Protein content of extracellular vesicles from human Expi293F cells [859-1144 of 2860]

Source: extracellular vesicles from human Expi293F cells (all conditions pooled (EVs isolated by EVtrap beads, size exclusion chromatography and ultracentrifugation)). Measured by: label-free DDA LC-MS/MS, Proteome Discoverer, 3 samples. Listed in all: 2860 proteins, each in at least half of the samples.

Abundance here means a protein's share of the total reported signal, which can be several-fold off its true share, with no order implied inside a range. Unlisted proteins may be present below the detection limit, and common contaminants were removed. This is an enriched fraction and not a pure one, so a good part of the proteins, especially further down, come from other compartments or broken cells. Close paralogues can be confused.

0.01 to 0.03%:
ABI2 [Q9NYB9] | annotated in: cytoplasm and nucleus
ADK [P55263] | annotated in: nucleus and cytoplasm
ADRM1 [Q16186] | annotated in: cytoplasm and nucleus
ALDH1A2 [O94788] | annotated in: cytoplasm
API5 [Q9BZZ5] | annotated in: nucleus and cytoplasm
ARPC2 [O15144] | annotated in: cytoplasm and cytoskeleton
ARPC3 [O15145] | annotated in: cytoplasm and cytoskeleton
ATP11C [A0A067XG54]
ATP1B1 [P05026] | annotated in: cell membrane and apical cell membrane
ATP6V1H [Q9UI12] | annotated in: cytoplasmic vesicle and clathrin-coated vesicle membrane
ATXN2L [H3BUF6]
B4GAT1 [O43505] | annotated in: Golgi
BIRC6 [Q9NR09] | annotated in: Golgi and endosome
BLVRA [P53004] | annotated in: cytoplasm and cytosol
BZW2 [Q9Y6E2] | annotated in: cytoplasm
CAB39 [A0A087X0K1]
CALR [A0A7P0T861]
CAPRIN1 [Q14444] | annotated in: cytoplasm and cytoplasmic ribonucleoprotein granule
CBX3 [Q13185] | annotated in: nucleus
CDH2 [P19022] | annotated in: cell membrane and sarcolemma
CEP55 [Q53EZ4] | annotated in: cytoplasm and cytoskeleton
CLTA [P09496] | annotated in: cytoplasmic vesicle membrane and membrane
CLTB [P09497] | annotated in: cytoplasmic vesicle membrane and membrane
CNTN1 [Q12860] | annotated in: cell membrane
COL18A1 [P39060] | annotated in: secreted and extracellular space
COL3A1 [P02461] | annotated in: secreted and extracellular space
CORO1B [Q9BR76] | annotated in: cytoplasm and cytoskeleton
CPE [P16870] | annotated in: cytoplasmic vesicle and secretory vesicle
CPNE1 [B0QZ18]
CSNK2B [P67870] | annotated in: nucleus
CYRIB [Q9NUQ9] | annotated in: membrane and mitochondrion
DBI [B8ZWD1]
DDX19A [Q9NUU7] | annotated in: cytoplasm and nucleus
DDX6 [P26196] | annotated in: cytoplasm and p-body
DIAPH2 [A6NML8]
DPYSL3 [Q14195] | annotated in: cytoplasm and cell projection
DSC2 [A0A3B3ISU0]
DTD1 [Q8TEA8] | annotated in: nucleus and cytoplasm
ENO2 [P09104] | annotated in: cytoplasm and cell membrane
EPB41L5 [Q9HCM4] | annotated in: cytoplasm and cell junction
EPCAM [P16422] | annotated in: lateral cell membrane and cell junction
EXOC2 [Q96KP1] | annotated in: midbody and midbody ring
EXOC5 [O00471] | annotated in: cytoplasm and midbody
G6PD [P11413] | annotated in: cytoplasm and cytosol
GALM [Q96C23] | annotated in: cytoplasm
GAPVD1 [Q14C86] | annotated in: membrane and endosome
GAS7 [O60861] | annotated in: cytoplasm
GLA [P06280] | annotated in: lysosome
GNAQ [P50148] | annotated in: cell membrane and Golgi
GNPNAT1 [Q96EK6] | annotated in: Golgi and endosome membrane
GORASP2 [Q9H8Y8] | annotated in: Golgi and endoplasmic reticulum
GPS1 [Q13098] | annotated in: cytoplasm and nucleus
GSN [A0A0A0MT01]
H2BC26 [Q8N257] | annotated in: nucleus and chromosome
HDAC2 [Q92769] | annotated in: nucleus and cytoplasm
HNRNPF [P52597] | annotated in: nucleus and nucleoplasm
HNRNPH3 [P31942] | annotated in: nucleus
HNRNPUL1 [Q9BUJ2] | annotated in: nucleus
HSPA13 [P48723] | annotated in: microsome and endoplasmic reticulum
IGF2BP3 [O00425] | annotated in: nucleus and cytoplasm
IQGAP2 [E7EWC2]
JAM3 [Q9BX67] | annotated in: cell membrane and cell junction
KRAS [P01116] | annotated in: cell membrane and endomembrane system
LAMP1 [P11279] | annotated in: lysosome and endosome membrane
LCP1 [P13796] | annotated in: cytoplasm and cytoskeleton
LRRC40 [Q9H9A6]
M6PR [P20645] | annotated in: lysosome
MARK2 [E7ETY4]
MBTPS1 [Q14703] | annotated in: endoplasmic reticulum and Golgi
MCM3 [P25205] | annotated in: nucleus and chromosome
MCM4 [A0A3B3IT92]
MCM5 [P33992] | annotated in: nucleus and chromosome
MELTF [P08582] | annotated in: cell membrane
MOXD1 [Q6UVY6] | annotated in: endoplasmic reticulum
MPI [P34949] | annotated in: cytoplasm
MPP7 [Q5T2T1] | annotated in: membrane and lateral cell membrane
MRI1 [Q9BV20] | annotated in: nucleus and cytoplasm
MTR [A0A7P0T9G7]
NAPG [Q99747] | annotated in: membrane and Golgi
NARS1 [O43776] | annotated in: cytoplasm
NIBAN2 [Q96TA1] | annotated in: cytoplasm and cytosol
NLE1 [Q9NVX2] | annotated in: nucleus and nucleolus
NOTCH2 [Q04721] | annotated in: cell membrane and nucleus
NPLOC4 [Q8TAT6] | annotated in: cytoplasm and cytosol
NPNT [D6RH31]
NT5DC1 [Q5TFE4]
NUP93 [Q8N1F7] | annotated in: nucleus and nuclear pore complex
OSBPL11 [Q9BXB4] | annotated in: late endosome membrane and Golgi
OTUB1 [J3KR44]
P4HB [A0A7P0TA97]
PAK2 [Q13177] | annotated in: cytoplasm and nucleus
PANK4 [Q9NVE7] | annotated in: cytoplasm
PDLIM1 [O00151] | annotated in: cytoplasm and cytoskeleton
PDLIM5 [Q96HC4] | annotated in: postsynaptic density and presynapse
PFDN5 [Q99471] | annotated in: nucleus and cytoplasm
PI4KA [P42356] | annotated in: cytoplasm and cell membrane
PPIH [C9JQD4]
PPM1G [O15355] | annotated in: cytoplasm and membrane
PRMT3 [O60678] | annotated in: cytoplasm and cytosol
PRPF4 [O43172] | annotated in: nucleus
PRPSAP2 [O60256]
PSMB3 [P49720] | annotated in: cytoplasm and nucleus
PSMD8 [P48556]
PTBP1 [P26599] | annotated in: nucleus
PTPRA [P18433] | annotated in: cell membrane and cell junction
PVR [A0A0A0MSA9]
PYGB [P11216]
RAB13 [P51153] | annotated in: cell membrane and cytoplasmic vesicle membrane
RAB2A [P61019] | annotated in: endoplasmic reticulum and melanosome
RAB6A [P20340] | annotated in: Golgi and cytoplasmic vesicle
RABGAP1 [Q9Y3P9] | annotated in: cytoplasm and cytosol
RABGGTA [Q92696]
RAE1 [P78406] | annotated in: cytoplasm and nucleus
RBMX [P38159] | annotated in: nucleus
RHOB [P62745] | annotated in: late endosome membrane and cell membrane
RPL18 [H0YHA7]
RPL21 [P46778] | annotated in: cytoplasm and cytosol
RPL22 [K7EMH1]
RPL23A [K7EJV9]
RPL34 [P49207] | annotated in: cytoplasm and cytosol
RPS24 [A0A2R8Y849]
RPS6KA1 [Q15418] | annotated in: nucleus and cytoplasm
SCAMP3 [O14828] | annotated in: membrane
SCARB1 [B7ZKQ9]
SCFD1 [Q8WVM8] | annotated in: cytoplasm and endoplasmic reticulum
SEC13 [A8MXL6]
SEC23A [F5H365]
SEPTIN6 [Q14141] | annotated in: cytoplasm and cytoskeleton
SERPINF1 [P36955] | annotated in: secreted and melanosome
SF3A3 [Q12874] | annotated in: nucleus
SH3GLB1 [Q9Y371] | annotated in: cytoplasm and Golgi
SKP1 [E5RJR5]
SLC1A4 [P43007] | annotated in: membrane and melanosome
SLC38A2 [Q96QD8] | annotated in: cell membrane
SLC44A1 [Q8WWI5] | annotated in: cell membrane and mitochondrion
SNRNP40 [Q96DI7] | annotated in: nucleus
SORD [Q00796] | annotated in: mitochondrion and cell projection
SRPK1 [H3BLV9]
SRPX [P78539] | annotated in: cell surface
SRSF9 [Q13242] | annotated in: nucleus
SSRP1 [Q08945] | annotated in: nucleus and nucleolus
STUB1 [Q9UNE7] | annotated in: cytoplasm and nucleus
SWAP70 [Q9UH65] | annotated in: cytoplasm and cell membrane
TOMM34 [Q15785] | annotated in: cytoplasm and mitochondrion
TPT1 [Q5W0H4]
TSPAN13 [O95857] | annotated in: membrane
TUBB4A [P04350] | annotated in: cytoplasm and cytoskeleton
U2AF2 [P26368] | annotated in: nucleus
UCHL5 [Q9Y5K5] | annotated in: cytoplasm and nucleus
UNC45A [A0A1W2PNX8]
UROD [P06132] | annotated in: cytoplasm and cytosol
USP14 [P54578] | annotated in: cytoplasm and cell membrane
VPS37B [Q9H9H4] | annotated in: late endosome membrane
WASF2 [Q9Y6W5] | annotated in: cytoplasm and cytoskeleton
WDR77 [Q9BQA1] | annotated in: nucleus and cytoplasm
WNK1 [F5GWT4]
YES1 [J3QRU1]
ZDHHC5 [Q9C0B5] | annotated in: cell membrane and synapse

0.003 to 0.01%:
ABCF1 [Q8NE71] | annotated in: cytoplasm and nucleus
ACP1 [P24666] | annotated in: cytoplasm
ACYP1 [G3V2U7]
AK1 [P00568] | annotated in: cytoplasm
ANXA7 [P20073]
AP2M1 [Q96CW1] | annotated in: cell membrane and membrane
APP [P05067] | annotated in: cell membrane and membrane
ATP6V1E1 [P36543] | annotated in: apical cell membrane and cytoplasmic vesicle
BAG2 [O95816]
BAIAP2 [I3L4C2]
BAIAP2L1 [Q9UHR4] | annotated in: cytoplasm and cytoskeleton
BCCIP [Q9P287] | annotated in: nucleus and cytoplasm
CAPNS1 [P04632] | annotated in: cytoplasm and cell membrane
CCDC50 [Q8IVM0] | annotated in: cytoplasm
CELF1 [Q92879] | annotated in: nucleus and cytoplasm
CHMP2B [A0A087WW88]
COPG2 [Q9UBF2] | annotated in: cytoplasm and cytosol
COPS7A [Q9UBW8] | annotated in: cytoplasm and nucleus
COTL1 [Q14019] | annotated in: cytoplasm and cytoskeleton
CPNE8 [Q86YQ8]
CRYZ [Q08257] | annotated in: cytoplasm
CTBP1 [Q13363] | annotated in: cytoplasm and nucleus
CUL3 [Q13618] | annotated in: nucleus and Golgi
CUL5 [Q93034] | annotated in: nucleus
DAG1 [Q14118] | annotated in: secreted and extracellular space
DBNL [Q9UJU6] | annotated in: cytoplasm and cytoskeleton
DIS3 [Q9Y2L1] | annotated in: cytoplasm and nucleus
DNAJC5 [Q9H3Z4] | annotated in: cytoplasm and cytosol
DNASE2 [O00115] | annotated in: lysosome
DRG2 [P55039] | annotated in: nucleus and cytoplasm
DSP [P15924] | annotated in: cell junction and desmosome
ECE1 [P42892] | annotated in: cell membrane
EFNB1 [P98172] | annotated in: cell membrane and membrane raft
EHD3 [Q9NZN3] | annotated in: recycling endosome membrane and cell membrane
EIF3J [O75822] | annotated in: cytoplasm
EXOC3 [O60645] | annotated in: cytoplasm and perinuclear region
FAM126A [A0A7P0T943]
FARP1 [C9JME2]
FAS [P25445] | annotated in: cell membrane and membrane raft
FKBP3 [Q00688] | annotated in: nucleus
FN3KRP [Q9HA64]
FUS [P35637] | annotated in: nucleus
GAL [P22466] | annotated in: secreted
GALK1 [P51570]
GJA1 [P17302] | annotated in: cell membrane and cell junction
GLIPR2 [Q9H4G4] | annotated in: Golgi
GLOD4 [F6TLX2]
GNAI1 [P63096] | annotated in: nucleus and cytoplasm
GOLGA7 [Q7Z5G4] | annotated in: Golgi
GPC4 [O75487] | annotated in: cell membrane and secreted
GPHN [Q9NQX3] | annotated in: postsynaptic cell membrane and cell membrane
GPRC5C [Q9NQ84] | annotated in: cell membrane and cytoplasmic vesicle membrane
GPRIN1 [Q7Z2K8] | annotated in: cell membrane and cell projection
GRB2 [P62993] | annotated in: nucleus and cytoplasm
GRHPR [Q9UBQ7]
HECTD1 [Q9ULT8]
HK2 [E9PB90]
HSPE1-MOB4 [S4R3N1]
ITGB5 [P18084] | annotated in: cell membrane
KTN1 [Q86UP2] | annotated in: endoplasmic reticulum
LGI2 [Q8N0V4] | annotated in: secreted
LIN28B [A0A1B0GVD3]
LSM2 [Q9Y333] | annotated in: nucleus
MAP2K1 [Q02750] | annotated in: cytoplasm and cytoskeleton
MAPRE2 [Q15555] | annotated in: cytoplasm and cytoskeleton
MAT2B [Q9NZL9]
MATR3 [A8MXP9]
MEAK7 [Q6P9B6] | annotated in: membrane and cytoplasm
MSH2 [P43246] | annotated in: nucleus and chromosome
NACA [H0YHX9]
NCAPD2 [Q15021] | annotated in: nucleus and cytoplasm
NLN [Q9BYT8] | annotated in: mitochondrion and cytoplasm
NOTCH3 [Q9UM47] | annotated in: cell membrane and nucleus
NRDC [G3V1R5]
PDCL3 [Q9H2J4] | annotated in: cytoplasm and perinuclear region
PDGFC [Q9NRA1] | annotated in: cytoplasm and cytosol
PFDN6 [A2AB88]
PFKL [P17858] | annotated in: cytoplasm
PIN4 [Q9Y237] | annotated in: nucleus and nucleolus
PNP [P00491] | annotated in: cytoplasm
PPIL1 [Q9Y3C6] | annotated in: nucleus
PPME1 [Q9Y570]
PRCP [E9PNF7]
PRDX2 [P32119] | annotated in: cytoplasm
PTPN11 [Q06124] | annotated in: cytoplasm and nucleus
RAB21 [Q9UL25] | annotated in: endoplasmic reticulum and Golgi
RAB5A [P20339] | annotated in: cell membrane and early endosome membrane
RAB5B [P61020] | annotated in: cell membrane and early endosome membrane
RAB8B [Q92930] | annotated in: cell membrane and cytoplasmic vesicle
RPL15 [E7ENU7]
RPL26 [P61254] | annotated in: cytoplasm
RPL30 [P62888] | annotated in: cytoplasm
RRAS [P10301] | annotated in: cell membrane
RTRAF [Q9Y224] | annotated in: nucleus and cytoplasm
S100A10 [P60903]
SAR1A [Q9NR31] | annotated in: endoplasmic reticulum and Golgi
SEPTIN11 [D6RER5]
SF3A2 [Q15428] | annotated in: nucleus
SGTA [A0A7I2V2U2]
SLC30A1 [Q9Y6M5] | annotated in: cell membrane and basolateral cell membrane
SLC6A15 [Q9H2J7] | annotated in: membrane
SNRNP200 [O75643] | annotated in: nucleus
SNU13 [A0A3B3IUA2]
SNX9 [A0A7P0T8D4]
SPON1 [Q9HCB6] | annotated in: secreted and extracellular space
STK10 [O94804] | annotated in: cell membrane
SYAP1 [Q96A49] | annotated in: cytoplasm and perinuclear region
TAOK1 [Q7L7X3] | annotated in: cytoplasm
TBCD [J3KR97]
TENM3 [Q9P273] | annotated in: cell membrane and cell projection
TFG [Q92734] | annotated in: endoplasmic reticulum
TIPRL [O75663] | annotated in: cytoplasm
TNFRSF10B [O14763] | annotated in: membrane
TOLLIP [Q9H0E2] | annotated in: cytoplasm and endosome
TPM4 [P67936] | annotated in: cytoplasm and cytoskeleton
TPMT [P51580] | annotated in: cytoplasm
TXNDC16 [Q9P2K2] | annotated in: secreted and endoplasmic reticulum
TXNDC17 [Q9BRA2] | annotated in: cytoplasm
TXNDC9 [O14530] | annotated in: cytoplasm and nucleus
UBA3 [Q8TBC4]
UBA5 [Q9GZZ9] | annotated in: cytoplasm and nucleus
USP10 [Q14694] | annotated in: cytoplasm and nucleus
USP15 [Q9Y4E8] | annotated in: cytoplasm and nucleus
USP24 [Q9UPU5]
VASP [P50552] | annotated in: cytoplasm and cytoskeleton
WDR26 [A0A7I2YQQ9]
WDR82 [Q6UXN9] | annotated in: nucleus and chromosome
ZPR1 [H7C0E5]